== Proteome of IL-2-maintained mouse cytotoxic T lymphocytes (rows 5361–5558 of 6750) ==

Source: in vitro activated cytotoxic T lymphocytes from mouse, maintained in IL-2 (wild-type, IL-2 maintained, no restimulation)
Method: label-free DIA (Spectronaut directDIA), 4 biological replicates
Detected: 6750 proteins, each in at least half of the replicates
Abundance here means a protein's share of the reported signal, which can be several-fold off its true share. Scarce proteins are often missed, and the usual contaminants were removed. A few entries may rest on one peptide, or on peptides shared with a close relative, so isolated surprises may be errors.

symbol	description	abundance (ppm)	detected in
Mrpl57	Large ribosomal subunit protein mL63	2	4/4
Atg16l1	Autophagy-related protein 16-1	2	4/4
Ube3b	Ubiquitin-protein ligase E3B	2	4/4
Atp11c	Phospholipid-transporting ATPase 11C	2	4/4
Selenoo	Protein adenylyltransferase SelO, mitochondrial	2	4/4
Elof1	Transcription elongation factor 1 homolog	2	4/4
Fra10ac1	Protein FRA10AC1 homolog	2	4/4
Ap1s3	AP-1 complex subunit sigma-3	2	4/4
Rgcc	Regulator of cell cycle RGCC	2	4/4
Lefty2/Lefty1	Left-right determination factor 2	2	3/4
Ccdc61	Centrosomal protein CCDC61	2	4/4
Znf280d	Zinc finger protein 280D	2	4/4
Poc5	Centrosomal protein POC5	2	4/4
Med7	Mediator of RNA polymerase II transcription subunit 7	2	4/4
Polr3e	DNA-directed RNA polymerase III subunit RPC5	2	4/4
Polr1h	DNA-directed RNA polymerase I subunit RPA12	2	4/4
Lamtor4	Ragulator complex protein LAMTOR4	2	4/4
Dus1l	tRNA-dihydrouridine(16/17) synthase [NAD(P)(+)]-like	2	4/4
Nufip1	FMR1-interacting protein NUFIP1	2	4/4
Nt5e	5'-nucleotidase	2	4/4
Ptcd2	Pentatricopeptide repeat-containing protein 2, mitochondrial	2	4/4
Mpc1	Mitochondrial pyruvate carrier 1	2	4/4
Tesc	Calcineurin B homologous protein 3	2	4/4
Ccr7	C-C chemokine receptor type 7	2	4/4
Mafk	Transcription factor MafK	2	4/4
Mgst3	Glutathione S-transferase 3, mitochondrial	2	4/4
Uck1	Uridine-cytidine kinase 1	2	4/4
Borcs6	BLOC-1-related complex subunit 6	1.9	4/4
Bicra	BRD4-interacting chromatin-remodeling complex-associated protein	1.9	4/4
Sidt2	SID1 transmembrane family member 2	1.9	4/4
Abcb8	Mitochondrial potassium channel ATP-binding subunit	1.9	4/4
Med6	Mediator of RNA polymerase II transcription subunit 6	1.9	4/4
Mrpl33	Large ribosomal subunit protein bL33m	1.9	4/4
Selenok	Selenoprotein K	1.9	3/4
Gemin6	Gem-associated protein 6	1.9	4/4
Yeats2	YEATS domain-containing protein 2	1.9	4/4
Rhbdd1	Rhomboid-related protein 4	1.9	4/4
Drosha	Ribonuclease 3	1.9	4/4
Ublcp1	Ubiquitin-like domain-containing CTD phosphatase 1	1.9	4/4
Ark2n	Protein ARK2N	1.9	4/4
Tomm7	Mitochondrial import receptor subunit TOM7 homolog	1.9	4/4
Atp6v1g2	V-type proton ATPase subunit G 2	1.9	4/4
Rnf13	E3 ubiquitin-protein ligase RNF13	1.9	4/4
Tefm	Transcription elongation factor, mitochondrial	1.9	4/4
Bet1	BET1 homolog	1.9	4/4
Polrmt	DNA-directed RNA polymerase, mitochondrial	1.9	4/4
Coq7	NADPH-dependent 3-demethoxyubiquinone 3-hydroxylase, mitochondrial	1.9	4/4
Gan	Gigaxonin	1.9	4/4
Ccdc117	Coiled-coil domain-containing protein 117	1.9	4/4
Vkorc1	Vitamin K epoxide reductase complex subunit 1	1.9	4/4
Stxbp1	Syntaxin-binding protein 1	1.9	4/4
Tmem259	Membralin	1.9	4/4
Stx17	Syntaxin-17	1.9	4/4
Tgfbr2	TGF-beta receptor type-2	1.9	4/4
Arfip2	Arfaptin-2	1.9	4/4
Numb	Protein numb homolog	1.9	4/4
Adat2	tRNA-specific adenosine deaminase 2	1.9	4/4
Mink1	Misshapen-like kinase 1	1.9	4/4
Mars2	Methionine--tRNA ligase, mitochondrial	1.9	4/4
Rusc1	AP-4 complex accessory subunit RUSC1	1.9	4/4
Melk	Maternal embryonic leucine zipper kinase	1.9	4/4
Eif4ebp1	Eukaryotic translation initiation factor 4E-binding protein 1	1.9	4/4
Mapkap1	Target of rapamycin complex 2 subunit MAPKAP1	1.9	4/4
Ypel5	Protein yippee-like 5	1.9	4/4
Arb2a	Cotranscriptional regulator ARB2A	1.9	4/4
Ggact	Gamma-glutamylaminecyclotransferase	1.9	4/4
Ipcef1	Interactor protein for cytohesin exchange factors 1	1.9	4/4
Timm8a1	Mitochondrial import inner membrane translocase subunit Tim8 A	1.9	4/4
Cnep1r1	Nuclear envelope phosphatase-regulatory subunit 1	1.8	4/4
Procr	Endothelial protein C receptor	1.8	4/4
Cenpi	Centromere protein I	1.8	4/4
Morc2a	ATPase MORC2A	1.8	4/4
Nmnat1	Nicotinamide/nicotinic acid mononucleotide adenylyltransferase 1	1.8	4/4
Mis18a	Protein Mis18-alpha	1.8	4/4
Zcchc2	Zinc finger CCHC domain-containing protein 2	1.8	4/4
Atf2	Cyclic AMP-dependent transcription factor ATF-2	1.8	4/4
Tnrc6b	Trinucleotide repeat-containing gene 6B protein	1.8	4/4
Ptpn3	Tyrosine-protein phosphatase non-receptor type 3	1.8	4/4
Edem2	ER degradation-enhancing alpha-mannosidase-like protein 2	1.8	4/4
Cuedc2	CUE domain-containing protein 2	1.8	4/4
Slc35a3	UDP-N-acetylglucosamine transporter	1.8	4/4
Golga4	Golgin subfamily A member 4	1.8	4/4
Rab23	Ras-related protein Rab-23	1.8	4/4
Il3ra	Interleukin-3 receptor subunit alpha	1.8	4/4
Cd96	T-cell surface protein tactile	1.8	4/4
Mmgt1	ER membrane protein complex subunit 5	1.8	4/4
Slc39a11	Zinc transporter ZIP11	1.8	4/4
Pla2g12a	Group XIIA secretory phospholipase A2	1.8	4/4
Ctrc	Chymotrypsin-C	1.8	4/4
Brpf1	Peregrin	1.8	4/4
Peak1	Inactive tyrosine-protein kinase PEAK1	1.8	4/4
Gtf2a2	Transcription initiation factor IIA subunit 2	1.8	4/4
Siae	Sialate O-acetylesterase	1.8	4/4
Ss18	Protein SSXT	1.8	4/4
Ankrd54	Ankyrin repeat domain-containing protein 54	1.8	4/4
Tmem201	Transmembrane protein 201	1.8	4/4
Sirt3	NAD-dependent protein deacetylase sirtuin-3	1.8	4/4
Taf12	Transcription initiation factor TFIID subunit 12	1.8	4/4
Pon2	Serum paraoxonase/arylesterase 2	1.8	4/4
Slc25a51	Mitochondrial nicotinamide adenine dinucleotide transporter SLC25A51	1.8	4/4
Thap12	52 kDa repressor of the inhibitor of the protein kinase	1.8	4/4
Ssr2	Translocon-associated protein subunit beta	1.8	4/4
S100a1	Protein S100-A1	1.8	4/4
Rusf1	RUS family member 1	1.8	4/4
Tomm20	Mitochondrial import receptor subunit TOM20 homolog	1.8	4/4
Znf771	Zinc finger protein 771	1.8	4/4
Ndufb1	NADH dehydrogenase [ubiquinone] 1 beta subcomplex subunit 1	1.8	4/4
Zdhhc21	Palmitoyltransferase ZDHHC21	1.8	4/4
Supt20h	Transcription factor SPT20 homolog	1.8	4/4
Cript	Cysteine-rich PDZ-binding protein	1.8	4/4
Mkrn1	E3 ubiquitin-protein ligase makorin-1	1.7	4/4
Trdmt1	tRNA (cytosine(38)-C(5))-methyltransferase	1.7	4/4
Ckmt1/Ckmt2	Creatine kinase U-type, mitochondrial	1.7	4/4
Rapgef1	CRK SH3-binding GNRP	1.7	4/4
Lrrfip2	Leucine-rich repeat flightless-interacting protein 2	1.7	4/4
Phkb	Phosphorylase b kinase regulatory subunit beta	1.7	4/4
Rbm43	RNA-binding protein 43	1.7	4/4
Mmab	Corrinoid adenosyltransferase MMAB	1.7	4/4
Dgat1	Diacylglycerol O-acyltransferase 1	1.7	4/4
Fam3a	Protein FAM3A	1.7	4/4
Pigb	GPI alpha-1,2-mannosyltransferase 3	1.7	4/4
Letmd1	LETM1 domain-containing protein 1	1.7	4/4
TMEM229B	Transmembrane protein 229B	1.7	4/4
Ankrd10	Ankyrin repeat domain-containing protein 10	1.7	4/4
Adnp2	Activity-dependent neuroprotector homeobox protein 2	1.7	4/4
Dcp2	m7GpppN-mRNA hydrolase	1.7	4/4
Adam17	Disintegrin and metalloproteinase domain-containing protein 17	1.7	4/4
Nudt18	8-oxo-dGDP phosphatase NUDT18	1.7	4/4
Aptx	Aprataxin	1.7	4/4
Ctdsp1	Carboxy-terminal domain RNA polymerase II polypeptide A small phosphatase 1	1.7	4/4
Hscb	Iron-sulfur cluster co-chaperone protein HscB	1.7	4/4
Arr3	Arrestin-C	1.7	4/4
Bloc1s3	Biogenesis of lysosome-related organelles complex 1 subunit 3	1.7	4/4
Cd68	Macrosialin	1.7	4/4
Taf1	Transcription initiation factor TFIID subunit 1	1.7	4/4
Oxr1	Oxidation resistance protein 1	1.7	4/4
Trabd	TraB domain-containing protein	1.7	4/4
Setd2	Histone-lysine N-methyltransferase SETD2	1.7	4/4
Xpc	DNA repair protein complementing XP-C cells homolog	1.7	4/4
Uqcc2	Ubiquinol-cytochrome c reductase complex assembly factor 2	1.7	4/4
Adarb1	Double-stranded RNA-specific editase 1	1.7	4/4
Knstrn	Small kinetochore-associated protein	1.7	4/4
Ercc1	DNA excision repair protein ERCC-1	1.7	4/4
Micall1	MICAL-like protein 1	1.7	4/4
Alg11	GDP-Man:Man(3)GlcNAc(2)-PP-Dol alpha-1,2-mannosyltransferase	1.7	4/4
Ciao3	Cytosolic iron-sulfur assembly component 3	1.7	4/4
Chmp2b	Charged multivesicular body protein 2b	1.7	4/4
Coa6	Cytochrome c oxidase assembly factor 6 homolog	1.7	4/4
Cdk5rap2	CDK5 regulatory subunit-associated protein 2	1.6	4/4
Casp9	Caspase-9	1.6	4/4
Ddx11	ATP-dependent DNA helicase DDX11	1.6	4/4
Mtss1	Protein MTSS 1	1.6	4/4
Slc11a2	Natural resistance-associated macrophage protein 2	1.6	4/4
Desi2	Deubiquitinase DESI2	1.6	4/4
Muc19	Mucin-19	1.6	4/4
Tmem205	Transmembrane protein 205	1.6	4/4
Irf9	Interferon regulatory factor 9	1.6	4/4
Micos10	MICOS complex subunit Mic10	1.6	4/4
Hmgn1	Non-histone chromosomal protein HMG-14	1.6	4/4
Abraxas1	BRCA1-A complex subunit Abraxas 1	1.6	4/4
Mtmr14	Phosphatidylinositol-3,5-bisphosphate 3-phosphatase MTMR14	1.6	4/4
Jun	Transcription factor Jun	1.6	4/4
Rbl2	Retinoblastoma-like protein 2	1.6	4/4
Pon3	Serum paraoxonase/lactonase 3	1.6	4/4
Gramd2b	GRAM domain-containing protein 2B	1.6	4/4
Slc38a10	Solute carrier family 38 member 10	1.6	4/4
Sfn	14-3-3 protein sigma	1.6	4/4
Kmt5c	Histone-lysine N-methyltransferase KMT5C	1.6	4/4
Nemp1	Nuclear envelope integral membrane protein 1	1.6	4/4
Clspn	Claspin	1.6	4/4
Yeats4	YEATS domain-containing protein 4	1.6	4/4
Mapk8	Mitogen-activated protein kinase 8	1.6	4/4
Gins2	DNA replication complex GINS protein PSF2	1.6	4/4
Nopchap1	NOP protein chaperone 1	1.6	4/4
Snx20	Sorting nexin-20	1.6	4/4
Crip2	Cysteine-rich protein 2	1.6	4/4
Decr2	Peroxisomal 2,4-dienoyl-CoA reductase [(3E)-enoyl-CoA-producing]	1.6	4/4
Atg4a	Cysteine protease ATG4A	1.6	4/4
Ccr5	C-C chemokine receptor type 5	1.6	4/4
Dnajb12	DnaJ homolog subfamily B member 12	1.6	4/4
Tp53	Cellular tumor antigen p53	1.6	4/4
Snx4	Sorting nexin-4	1.6	4/4
Haus8	HAUS augmin-like complex subunit 8	1.6	4/4
Csrp2	Cysteine and glycine-rich protein 2	1.6	4/4
Gstm1	Glutathione S-transferase Mu 1	1.6	4/4
Bsdc1	BSD domain-containing protein 1	1.6	4/4
Slc30a6	Zinc transporter 6	1.6	4/4
P18526	Ig heavy chain V region 345	1.6	3/4
B4galt5	Beta-1,4-galactosyltransferase 5	1.6	4/4
Fmc1	Protein FMC1 homolog	1.5	4/4
Zer1	Protein zer-1 homolog	1.5	4/4
Q9CYI0	Protein Njmu-R1	1.5	4/4
Gnptab	N-acetylglucosamine-1-phosphotransferase subunits alpha/beta	1.5	4/4
Fam210b	Protein FAM210B, mitochondrial	1.5	4/4
Nabp1	SOSS complex subunit B2	1.5	4/4
Vamp4	Vesicle-associated membrane protein 4	1.5	4/4
Tbrg1	Transforming growth factor beta regulator 1	1.5	4/4
Itfg1	T-cell immunomodulatory protein	1.5	4/4